Proteins of the renal cortex in domestic cats with and without chronic kidney disease [1-369 of 2589]

Renal cortex was taken from domestic cats euthanized for reasons unrelated to the study, some healthy and some with early (IRIS stage 1–2) or late (stage 3–4) chronic kidney disease, and profiled by tandem-mass-tag LC-MS/MS. The cortex holds the glomeruli and the proximal and distal tubules, where most filtered solutes are reabsorbed. Proteins here are ranked by spectral counts across all cats together.

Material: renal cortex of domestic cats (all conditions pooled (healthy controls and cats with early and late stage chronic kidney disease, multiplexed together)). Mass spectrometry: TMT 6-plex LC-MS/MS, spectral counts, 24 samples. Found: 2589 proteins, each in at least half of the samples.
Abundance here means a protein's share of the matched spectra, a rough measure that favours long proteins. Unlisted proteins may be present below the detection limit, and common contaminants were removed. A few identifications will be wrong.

1. ALB – Albumin — 0.98%
2. FASN – Fatty acid synthase — 0.71%
3. SPTAN1 – Spectrin alpha, non-erythrocytic 1 — 0.66%
4. ACTB – Actin, cytoplasmic 1 — 0.61%
5. SPTBN1 – Spectrin beta chain — 0.52%
6. MYH9 – Myosin-9 — 0.52%
7. TLN1 – Talin 1 — 0.52%
8. A0ABI7YC12 – 60 kDa heat shock protein, mitochondrial — 0.5%
9. LRP2 – EGF-like domain-containing protein — 0.48%
10. FLNA – Calponin-homology (CH) domain-containing protein — 0.46%
11. ATP5F1B – ATP synthase subunit beta — 0.43%
12. AHNAK – AHNAK nucleoprotein — 0.4%
13. DYNC1H1 – AAA+ ATPase domain-containing protein — 0.39%
14. FLNB – Calponin-homology (CH) domain-containing protein — 0.39%
15. COL12A1 – Collagen type XII alpha 1 chain — 0.36%
16. ACTN4 – Actinin alpha 4 — 0.35%
17. SCP2 – Sterol carrier protein 2 — 0.34%
18. TF – Serotransferrin — 0.33%
19. ATP1A1 – Sodium/potassium-transporting ATPase subunit alpha — 0.33%
20. ALDOB – Fructose-bisphosphate aldolase — 0.33%
21. CLTC – Clathrin heavy chain — 0.31%
22. ATP5F1A – ATP synthase subunit alpha — 0.3%
23. HSP90AA1 – Heat shock protein 90 alpha family class A member 1 — 0.3%
24. HADHA – enoyl-CoA hydratase — 0.3%
25. PYGM – Plectin — 0.28%
26. ACSL5 – Long-chain-fatty-acid--CoA ligase — 0.27%
27. HSPA9 – Stress-70 protein, mitochondrial — 0.27%
28. PSAP – Prosaposin — 0.27%
29. HSPA8 – Heat shock protein family A (Hsp70) member 8 — 0.27%
30. PC – pyruvate carboxylase — 0.26%
31. ACSL1 – Long-chain-fatty-acid--CoA ligase — 0.25%
32. CES-K1 – Carboxylic ester hydrolase — 0.24%
33. CNDP2 – Cytosolic non-specific dipeptidase — 0.23%
34. ACO2 – Aconitate hydratase, mitochondrial — 0.23%
35. HSPA5 – 78 kDa glucose-regulated protein — 0.23%
36. ACAA2 – Acetyl-CoA acyltransferase 2 — 0.22%
37. HSP90B1 – Histidine kinase/HSP90-like ATPase domain-containing protein — 0.22%
38. C3 – Complement C3 — 0.22%
39. VIM – Vimentin — 0.22%
40. A0ABI7X9J1 – Enoyl-CoA hydratase, mitochondrial — 0.22%
41. CUBN – Cubilin — 0.22%
42. ABAT – 4-aminobutyrate aminotransferase, mitochondrial — 0.22%
43. ACSM1 – medium-chain acyl-CoA ligase — 0.22%
44. ACAT1 – Acetyl-CoA acetyltransferase, mitochondrial — 0.21%
45. PCCA – Propionyl-CoA carboxylase alpha chain, mitochondrial — 0.21%
46. APOA1 – Apolipoprotein A-I — 0.21%
47. LAP3 – Cytosol aminopeptidase — 0.21%
48. ACADVL – Very long-chain specific acyl-CoA dehydrogenase, mitochondrial — 0.21%
49. MYOF – C2 domain-containing protein — 0.21%
50. ENO1 – phosphopyruvate hydratase — 0.21%
51. IQGAP1 – IQ motif containing GTPase activating protein 1 — 0.21%
52. LOC101091113 – Sulfotransferase — 0.21%
53. PGK1 – Phosphoglycerate kinase — 0.21%
54. ACOX3 – Acyl-coenzyme A oxidase — 0.21%
55. ACO1 – Iron-responsive element-binding protein 1 — 0.2%
56. PDIA3 – Protein disulfide-isomerase — 0.2%
57. TUBB4B – Tubulin beta chain — 0.2%
58. MYH10 – Myosin heavy chain 10 — 0.2%
59. IVD – Isovaleryl-CoA dehydrogenase, mitochondrial — 0.19%
60. GLNA1 – Globin A1 — 0.19%
61. PKM – Pyruvate kinase PKM — 0.19%
62. LRPPRC – PROP1-like PPR domain-containing protein — 0.19%
63. ACSBG1 – Long-chain-fatty-acid--CoA ligase ACSBG1 — 0.19%
64. ALDH1L1 – 10-formyltetrahydrofolate dehydrogenase — 0.18%
65. IMMT – MICOS complex subunit MIC60 — 0.18%
66. A2M – Alpha-2-macroglobulin — 0.18%
67. ANXA6 – Annexin — 0.18%
68. ALDH6A1 – methylmalonate-semialdehyde dehydrogenase (CoA acylating) — 0.18%
69. EZR – FERM domain-containing protein — 0.18%
70. GLUD1 – Glutamate dehydrogenase 1, mitochondrial — 0.18%
71. PCK2 – phosphoenolpyruvate carboxykinase (GTP) — 0.17%
72. LMNA – Lamin A/C — 0.17%
73. GAPDH – Glyceraldehyde-3-phosphate dehydrogenase — 0.17%
74. MAP4 – Microtubule-associated protein — 0.17%
75. IDH1 – Isocitrate dehydrogenase — 0.17%
76. ALDH2 – Aldehyde dehydrogenase domain-containing protein — 0.17%
77. SHMT2 – Serine hydroxymethyltransferase — 0.17%
78. MME – Neprilysin — 0.17%
79. HSPA4 – Heat shock 70 kDa protein 4 — 0.17%
80. ALDH4A1 – Multifunctional fusion protein — 0.17%
81. HADHB – Trifunctional enzyme subunit beta, mitochondrial — 0.17%
82. ANXA2 – Annexin — 0.17%
83. PDZK1 – PDZ domain-containing protein — 0.16%
84. FBP1 – Fructose-1,6-bisphosphatase 1 — 0.16%
85. CCT5 – T-complex protein 1 subunit epsilon — 0.16%
86. FH – Fumarate hydratase, mitochondrial — 0.16%
87. USP5 – Triosephosphate isomerase — 0.16%
88. MTHFD1 – C-1-tetrahydrofolate synthase, cytoplasmic — 0.16%
89. ITIH4 – Inter-alpha-trypsin inhibitor heavy chain 4 — 0.16%
90. AHCY – S-adenosyl-L-homocysteine hydrolase NAD binding domain-containing protein — 0.16%
91. GC – Vitamin D-binding protein — 0.16%
92. MDH2 – Malate dehydrogenase, mitochondrial — 0.16%
93. VCP – Transitional endoplasmic reticulum ATPase — 0.16%
94. NDUFS1 – NADH-ubiquinone oxidoreductase 75 kDa subunit, mitochondrial — 0.16%
95. UBA1 – Ubiquitin-like modifier-activating enzyme 1 — 0.16%
96. P4HB – Protein disulfide-isomerase — 0.16%
97. CCT3 – T-complex protein 1 subunit gamma — 0.16%
98. CALR – Calreticulin — 0.15%
99. GFUS – N-acyl-aliphatic-L-amino acid amidohydrolase — 0.15%
100. COL6A3 – Collagen type VI alpha 3 chain — 0.15%
101. ALDH7A1 – aldehyde dehydrogenase (NAD(+)) — 0.15%
102. OGDH – 2-oxoglutarate dehydrogenase complex component E1 — 0.15%
103. PRDX6 – Peroxiredoxin-6 — 0.15%
104. ALDOA – Fructose-bisphosphate aldolase — 0.15%
105. HADH – 3-hydroxyacyl-CoA dehydrogenase — 0.15%
106. SDHA – Succinate dehydrogenase [ubiquinone] flavoprotein subunit, mitochondrial — 0.15%
107. GDI2 – Rab GDP dissociation inhibitor — 0.15%
108. CAT – Catalase — 0.15%
109. E3UTY9 – Haptoglobin — 0.15%
110. AIFM1 – Apoptosis inducing factor mitochondria associated 1 — 0.15%
111. LDHB – L-lactate dehydrogenase — 0.15%
112. HBA – Hemoglobin subunit alpha — 0.15%
113. LOC105260573 – Heat shock protein family A (Hsp70) member 1B — 0.15%
114. A0ABI7YU38 – C4a anaphylatoxin — 0.15%
115. EHHADH – Peroxisomal bifunctional enzyme — 0.15%
116. MVP – Major vault protein — 0.14%
117. ENPEP – Aminopeptidase — 0.14%
118. EEF1A1 – Elongation factor 1-alpha 1 — 0.14%
119. CTNNA1 – Catenin alpha 1 — 0.14%
120. TKT – Transketolase — 0.14%
121. PCCB – Propionyl-CoA carboxylase beta chain, mitochondrial — 0.14%
122. THBS1 – Thrombospondin 1 — 0.14%
123. SLC25A4 – ADP/ATP translocase — 0.14%
124. LCP1 – Lymphocyte cytosolic protein 1 — 0.14%
125. CCT2 – T-complex protein 1 subunit beta — 0.14%
126. ETFA – Electron transfer flavoprotein subunit alpha, mitochondrial — 0.14%
127. TPM1 – Tropomyosin 1 — 0.14%
128. GLDC – Glycine cleavage system P protein — 0.14%
129. GATM – Glycine amidinotransferase — 0.14%
130. TUBA1B – Tubulin alpha chain — 0.13%
131. CTH – Cystathionine gamma-lyase — 0.13%
132. CCT8 – T-complex protein 1 subunit theta — 0.13%
133. ATP6V1A – V-type proton ATPase catalytic subunit A — 0.13%
134. CLU – Clusterin — 0.13%
135. OXCT1 – Succinyl-CoA:3-ketoacid-coenzyme A transferase — 0.13%
136. NNT – proton-translocating NAD(P)(+) transhydrogenase — 0.13%
137. PLG – Plasminogen — 0.13%
138. PRDX1 – Peroxiredoxin-1 — 0.13%
139. CALB1 – Calbindin — 0.13%
140. DLD – Dihydrolipoyl dehydrogenase — 0.13%
141. VIL1 – Villin-1 — 0.13%
142. AASS – Saccharopine dehydrogenase (NAD(+), L-glutamate-forming) — 0.13%
143. DPYS – Amidohydrolase-related domain-containing protein — 0.13%
144. FN1 – Fibronectin — 0.13%
145. MAOB – Amine oxidase — 0.13%
146. WDR1 – WD repeat domain 1 — 0.13%
147. GOT1 – Aspartate aminotransferase — 0.13%
148. DDAH1 – Dimethylargininase — 0.13%
149. HSD17B4 – Hydroxysteroid 17-beta dehydrogenase 4 — 0.13%
150. ACOX2 – Acyl-coenzyme A oxidase — 0.13%
151. MDH1 – Malate dehydrogenase, cytoplasmic — 0.12%
152. TCP1 – T-complex protein 1 subunit alpha — 0.12%
153. ANPEP – Aminopeptidase N — 0.12%
154. NCL – Nucleolin — 0.12%
155. TAGLN2 – Transgelin — 0.12%
156. IDH2 – Isocitrate dehydrogenase — 0.12%
157. CCT6A – Chaperonin containing TCP1 subunit 6A — 0.12%
158. ACAD9 – Acyl-CoA dehydrogenase family member 9 — 0.12%
159. SND1 – Staphylococcal nuclease domain-containing protein — 0.12%
160. HSDL2 – Hydroxysteroid dehydrogenase-like protein 2 — 0.12%
161. CA2 – Carbonic anhydrase — 0.12%
162. ASS1 – argininosuccinate synthase — 0.12%
163. ACTN1 – Actinin alpha 1 — 0.12%
164. DDX17 – RNA helicase — 0.12%
165. HK1 – hexokinase — 0.12%
166. AKR1A1 – Aldo-keto reductase family 1 member A1 — 0.12%
167. SLC25A13 – EF-hand domain-containing protein — 0.12%
168. DPYSL2 – Dihydropyrimidinase-related protein 2 — 0.12%
169. RRBP1 – Ribosome receptor lysine/proline rich domain-containing protein — 0.12%
170. KTN1 – Ribosome receptor lysine/proline rich domain-containing protein — 0.12%
171. STIP1 – Stress-induced-phosphoprotein 1 — 0.12%
172. XDH – Xanthine dehydrogenase/oxidase — 0.12%
173. HSP90AB1 – Histidine kinase/HSP90-like ATPase domain-containing protein — 0.12%
174. ALDH8A1 – Aldehyde dehydrogenase domain-containing protein — 0.11%
175. AP2B1 – AP complex subunit beta — 0.11%
176. DMGDH – Dimethylglycine dehydrogenase — 0.11%
177. ACADSB – Short/branched chain specific acyl-CoA dehydrogenase, mitochondrial — 0.11%
178. MYH11 – Myosin heavy chain 11 — 0.11%
179. YWHAE – 14-3-3 domain-containing protein — 0.11%
180. Etfb – Electron transfer flavoprotein subunit beta — 0.11%
181. ANXA1 – Annexin — 0.11%
182. CCT7 – T-complex protein 1 subunit eta — 0.11%
183. PDIA4 – Protein disulfide-isomerase — 0.11%
184. CCT4 – T-complex protein 1 subunit delta — 0.11%
185. A0ABI7Y3E9 – Peptidyl-prolyl cis-trans isomerase — 0.11%
186. UGGT1 – UDP-glucose glycoprotein glucosyltransferase 1 — 0.11%
187. PPA1 – inorganic diphosphatase — 0.11%
188. SELENBP1 – Methanethiol oxidase — 0.11%
189. TUFM – Elongation factor Tu — 0.11%
190. APOA4 – Apolipoprotein A-IV — 0.11%
191. GK – glycerol kinase — 0.11%
192. MSN – FERM domain-containing protein — 0.11%
193. PBLD – Phenazine biosynthesis like protein domain containing — 0.11%
194. LRPAP1 – LDL receptor related protein associated protein 1 — 0.11%
195. HNRNPK – Heterogeneous nuclear ribonucleoprotein K — 0.11%
196. LMNB1 – Lamin B1 — 0.11%
197. PZP – Pregnancy zone protein-like — 0.11%
198. HNRNPA2B1 – Heterogeneous nuclear ribonucleoproteins A2/B1 — 0.11%
199. VDAC2 – Non-selective voltage-gated ion channel VDAC1 — 0.11%
200. MYO6 – Unconventional myosin-VI — 0.1%
201. A0ABI7YC17 – 10 kDa heat shock protein, mitochondrial — 0.1%
202. PGAM1 – Phosphoglycerate mutase — 0.1%
203. MANF – ADF-H domain-containing protein — 0.1%
204. CAP1 – Adenylyl cyclase-associated protein — 0.1%
205. FAAH – fatty acid amide hydrolase — 0.1%
206. TAGLN – Transgelin — 0.1%
207. FKBP4 – peptidylprolyl isomerase — 0.1%
208. HPD – 4-hydroxyphenylpyruvate dioxygenase — 0.1%
209. SLC9A3R1 – Na(+)/H(+) exchange regulatory cofactor NHE-RF — 0.1%
210. GOT2 – Aspartate aminotransferase — 0.1%
211. FGG – Fibrinogen C-terminal domain-containing protein — 0.1%
212. GPI – Glucose-6-phosphate isomerase — 0.1%
213. ACAA1 – acetyl-CoA C-acetyltransferase — 0.1%
214. CAND1 – TATA-binding protein interacting (TIP20) domain-containing protein — 0.1%
215. ACE2 – Angiotensin-converting enzyme 2 — 0.1%
216. NPEPPS – Aminopeptidase — 0.1%
217. VWA8 – VWFA domain-containing protein — 0.1%
218. ALDH9A1 – Aldehyde dehydrogenase domain-containing protein — 0.1%
219. GSN – Gelsolin — 0.1%
220. SORD – Sorbitol dehydrogenase — 0.1%
221. HAAO – 3-hydroxyanthranilate 3,4-dioxygenase — 0.1%
222. CS – Citrate synthase — 0.1%
223. MMUT – Methylmalonyl-CoA mutase, mitochondrial — 0.1%
224. YWHAB – 14-3-3 protein theta — 0.1%
225. UQCRC2 – Ubiquinol-cytochrome c reductase core protein 2 — 0.1%
226. SERPINA4 – Serpin domain-containing protein — 0.099%
227. PAPSS2 – 3'-phosphoadenosine 5'-phosphosulfate synthase 2 — 0.099%
228. PGM1 – V-type proton ATPase subunit B, brain isoform — 0.099%
229. TGM2 – Protein-glutamine gamma-glutamyltransferase 2 — 0.098%
230. DPYD – Dihydropyrimidine dehydrogenase — 0.098%
231. ITGB1 – Integrin beta-1 — 0.098%
232. ANXA3 – Annexin — 0.097%
233. HNRNPU – Uncharacterized protein — 0.097%
234. ETFDH – Electron transfer flavoprotein-ubiquinone oxidoreductase — 0.097%
235. EPHX2 – AB hydrolase-1 domain-containing protein — 0.096%
236. TNS1 – Tensin 1 — 0.096%
237. SDHB – Succinate dehydrogenase [ubiquinone] iron-sulfur subunit, mitochondrial — 0.096%
238. CFH – Sushi domain-containing protein — 0.095%
239. EPRS1 – Glutamate--tRNA ligase — 0.095%
240. COPA – Coatomer subunit alpha — 0.095%
241. PDCD6IP – BRO1 domain-containing protein — 0.094%
242. ACTC1 – Actin alpha cardiac muscle 1 — 0.094%
243. ANK3 – Ankyrin 3 — 0.094%
244. PGM2 – Phosphoglucomutase 2 — 0.094%
245. MCCC1 – Methylcrotonoyl-CoA carboxylase 1 — 0.093%
246. SUCLA2 – Succinate--CoA ligase — 0.093%
247. ACLY – ATP-citrate synthase — 0.092%
248. GCDH – Glutaryl-CoA dehydrogenase, mitochondrial — 0.092%
249. GBA3 – Glucosylceramidase beta 3 (gene/pseudogene) — 0.092%
250. EEA1 – Early endosome antigen 1 — 0.092%
251. ACAD8 – Acyl-CoA dehydrogenase family member 8 — 0.092%
252. ERP29 – Endoplasmic reticulum resident protein 29 — 0.092%
253. PLS3 – Plastin-3 — 0.091%
254. GSTK1 – DSBA-like thioredoxin domain-containing protein — 0.091%
255. LONP1 – Lon protease homolog, mitochondrial — 0.091%
256. A0ABI7ZPU9 – NADP-dependent oxidoreductase domain-containing protein — 0.091%
257. ATIC – Bifunctional purine biosynthesis protein ATIC — 0.091%
258. MYLK – Myosin light chain kinase, smooth muscle — 0.091%
259. UPB1 – CN hydrolase domain-containing protein — 0.09%
260. UGP2 – UTP--glucose-1-phosphate uridylyltransferase — 0.09%
261. ECH1 – Enoyl-CoA hydratase 1 — 0.09%
262. COPG1 – Coatomer subunit gamma — 0.089%
263. EIF4A2 – RNA helicase — 0.089%
264. ATP1B1 – Sodium/potassium-transporting ATPase subunit beta — 0.089%
265. SUCLG2 – Succinate--CoA ligase — 0.089%
266. ASL – Argininosuccinate lyase — 0.089%
267. ANXA5 – Annexin — 0.089%
268. ADH1C – alcohol dehydrogenase — 0.088%
269. RBP1 – Cytosolic fatty-acid binding proteins domain-containing protein — 0.088%
270. CDH16 – Cadherin domain-containing protein — 0.087%
271. OPA1 – Dynamin-like GTPase OPA1, mitochondrial — 0.087%
272. PCK1 – Phosphoenolpyruvate carboxykinase, cytosolic — 0.087%
273. SARDH – Sarcosine dehydrogenase — 0.087%
274. PECAM1 – Platelet endothelial cell adhesion molecule — 0.086%
275. A0ABI7Y544 – Dynamin-1-like protein — 0.085%
276. ATP5F1C – ATP synthase subunit gamma — 0.085%
277. CLIC4 – Chloride intracellular channel protein — 0.085%
278. RPN1 – Dolichyl-diphosphooligosaccharide--protein glycosyltransferase subunit 1 — 0.085%
279. LACTB2 – Endoribonuclease LACTB2 — 0.085%
280. AFG3L2 – AAA+ ATPase domain-containing protein — 0.085%
281. PSMD1 – 26S proteasome non-ATPase regulatory subunit 1 — 0.084%
282. DAO – D-amino-acid oxidase — 0.084%
283. TMEM91 – 2-oxoisovalerate dehydrogenase subunit alpha — 0.084%
284. DDX1 – ATP-dependent RNA helicase — 0.084%
285. DAB2 – PID domain-containing protein — 0.084%
286. PEBP1 – Phosphatidylethanolamine-binding protein 1 — 0.084%
287. PARK7 – DJ-1/PfpI domain-containing protein — 0.084%
288. NFYB – EF-hand domain-containing protein — 0.083%
289. HIBCH – 3-hydroxyisobutyryl-CoA hydrolase — 0.083%
290. HAO2 – FMN hydroxy acid dehydrogenase domain-containing protein — 0.083%
291. DDO – D-aspartate oxidase — 0.083%
292. VPS35 – Vacuolar protein sorting-associated protein 35 — 0.083%
293. HIBADH – 3-hydroxyisobutyrate dehydrogenase — 0.082%
294. ALDH5A1 – Succinate-semialdehyde dehydrogenase — 0.082%
295. GANAB – Glucosidase II alpha subunit — 0.082%
296. NADK – 2,4-dienoyl-CoA reductase 1 — 0.082%
297. FMO1 – Dimethylaniline monooxygenase — 0.082%
298. ATP6V1C1 – V-type proton ATPase subunit C — 0.081%
299. PSMC2 – 26S proteasome regulatory subunit 7 — 0.081%
300. HNRNPM – RRM domain-containing protein — 0.081%
301. AK2 – Adenylate kinase 2, mitochondrial — 0.081%
302. DLST – Dihydrolipoyllysine-residue succinyltransferase component of 2-oxoglutarate dehydrogenase complex, mitochondrial — 0.08%
303. PDIA6 – Protein disulfide-isomerase A6 — 0.08%
304. AMBP – Protein AMBP — 0.08%
305. LDHA – L-lactate dehydrogenase — 0.08%
306. PGD – 6-phosphogluconate dehydrogenase, decarboxylating — 0.08%
307. HNRNPR – RRM domain-containing protein — 0.08%
308. CES2 – Carboxylic ester hydrolase — 0.08%
309. SERPINC1 – Serpin family C member 1 — 0.079%
310. TTC38 – Tetratricopeptide repeat protein 38 — 0.079%
311. DPYSL3 – Amidohydrolase-related domain-containing protein — 0.079%
312. RPS3 – Small ribosomal subunit protein uS3 — 0.079%
313. HYOU1 – Hypoxia up-regulated protein 1 — 0.079%
314. A0ABI7W5T3 – Cathepsin D — 0.079%
315. ATP2A2 – Sarcoplasmic/endoplasmic reticulum calcium ATPase 2 — 0.078%
316. GGT1 – Glutathione hydrolase — 0.078%
317. TPM3 – Tropomyosin 3 — 0.078%
318. ACACB – acetyl-CoA carboxylase — 0.078%
319. RETSAT – All-trans-retinol 13,14-reductase — 0.078%
320. MYL9 – EF-hand domain-containing protein — 0.078%
321. GSS – Glutathione synthetase — 0.078%
322. ACTR3 – Actin related protein 3 — 0.078%
323. TRAP1 – Histidine kinase/HSP90-like ATPase domain-containing protein — 0.078%
324. CFB – Complement factor B — 0.078%
325. CHDH – Choline dehydrogenase — 0.078%
326. LPP – LIM zinc-binding domain-containing protein — 0.077%
327. AGPS – Alkylglycerone-phosphate synthase — 0.077%
328. MCCC2 – methylcrotonoyl-CoA carboxylase — 0.077%
329. COPB2 – Coatomer subunit beta' — 0.077%
330. ILF3 – Interleukin enhancer binding factor 3 — 0.076%
331. PEPD – Xaa-Pro dipeptidase — 0.076%
332. GART – Trifunctional purine biosynthetic protein adenosine-3 — 0.076%
333. ACSM3 – medium-chain acyl-CoA ligase — 0.076%
334. DLAT – Acetyltransferase component of pyruvate dehydrogenase complex — 0.076%
335. ECI2 – Enoyl-CoA delta isomerase 2 — 0.076%
336. DBT – Dihydrolipoamide acetyltransferase component of pyruvate dehydrogenase complex — 0.076%
337. O97640 – Fibrinogen A-alpha chain — 0.075%
338. RNH1 – Ribonuclease inhibitor — 0.075%
339. RGN – Regucalcin — 0.075%
340. PFN1 – Profilin — 0.075%
341. LOC101098145 – Dehydrogenase/reductase SDR family member 4 — 0.075%
342. PPP2R1A – Protein phosphatase 2 scaffold subunit Aalpha — 0.075%
343. CES5A – Carboxylesterase 5A — 0.074%
344. PCBP1 – K Homology domain-containing protein — 0.074%
345. ARHGDIA – Rho GDP-dissociation inhibitor 1 — 0.074%
346. NDUFA10 – NADH dehydrogenase [ubiquinone] 1 alpha subcomplex subunit 10, mitochondrial — 0.074%
347. TKFC – Triokinase/FMN cyclase — 0.074%
348. LTA4H – Leukotriene A(4) hydrolase — 0.074%
349. NOP53 – Apolipoprotein E — 0.073%
350. PM20D2 – Xaa-Arg dipeptidase — 0.073%
351. RBP4 – Retinol binding protein 4 — 0.073%
352. KPNB1 – Importin N-terminal domain-containing protein — 0.073%
353. COX4I1 – Cytochrome c oxidase subunit 4 — 0.072%
354. A0A291NGS8 – IgA constant region — 0.072%
355. ATP5PD – ATP synthase subunit d, mitochondrial — 0.072%
356. CKAP4 – Cytoskeleton associated protein 4 — 0.072%
357. PDHB – Pyruvate dehydrogenase E1 component subunit beta — 0.072%
358. SEPTIN2 – Septin — 0.071%
359. MYO1C – Myosin IC — 0.071%
360. PHB – Prohibitin — 0.071%
361. HNRNPUL2 – Uncharacterized protein — 0.071%
362. CRAT – Choline/carnitine acyltransferase domain-containing protein — 0.071%
363. CSRP1 – Cysteine and glycine-rich protein 1 — 0.071%
364. GPT2 – alanine transaminase — 0.071%
365. GLS – glutaminase — 0.07%
366. GNAI2 – Guanine nucleotide-binding protein G(i) subunit alpha-2 — 0.07%
367. COPB1 – Coatomer subunit beta — 0.07%
368. EHD4 – EH domain containing 4 — 0.07%
369. AARS1 – Alanine--tRNA ligase — 0.07%

Proximal-tubule features are prominent: the endocytic receptors megalin (LRP2) and cubilin, aldolase B, and many mitochondrial fatty acid oxidation enzymes such as HADHA, ACADVL, ACAA2 and long-chain acyl-CoA ligases. Spectral counts favour long proteins, so spectrins, filamins, talin, AHNAK and dynein heavy chain likely rank higher than their molar amounts. Albumin, transferrin and complement C3 partly reflect blood and filtrate within the tissue.